## AGFG1 ArfGAP with FG repeats 1, Sus scrofa

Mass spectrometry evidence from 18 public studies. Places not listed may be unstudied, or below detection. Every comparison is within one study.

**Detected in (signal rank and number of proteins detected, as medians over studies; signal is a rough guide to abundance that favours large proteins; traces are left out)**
  IPEC-J2 cells: no. 970 of 2000 (1 study)
  airway leukocytes: no. 1100 of 2400 (1 study)
  pancreatic ductal organoids: no. 2000 of 8300 (1 study)
  anterior pituitary cells: no. 2000 of 6400 (1 study)
  cerebral cortex: no. 1700 of 4600 (1 study)
  lung: no. 1700 of 4600 (1 study)
  liver: no. 1900 of 5600 (1 study)
  caudate nucleus: no. 1900 of 5100 (1 study)
  IPEC-J2 cells (Sus scrofa with Salmonella enterica): no. 1200 of 2100 (1 study)
  lung: no. 1800 of 4200 (2 studies, 1300 to 2300)
  duodenum: no. 1700 of 3500 (1 study)
  lung lower lobe: no. 1700 of 3200 (1 study)
  right atrium: no. 2200 of 5200 (1 study)
  left atrium: no. 2300 of 5200 (1 study)
  right ventricle: no. 2300 of 5000 (1 study)
  left ventricle: no. 2300 of 5000 (1 study)
  lung upper lobe: no. 1800 of 2900 (1 study)
  pituitary gland: no. 2800 of 6400 (1 study)
  longissimus dorsi muscle: no. 2700 of 5100 (1 study)
  heart left ventricle: no. 2300 of 3500 (1 study)
  kidney: no. 2300 of 3300 (1 study)
  pancreas: no. 3200 of 6500 (2 studies, 2900 to 3600)
  endometrium: no. 3500 of 5100 (1 study)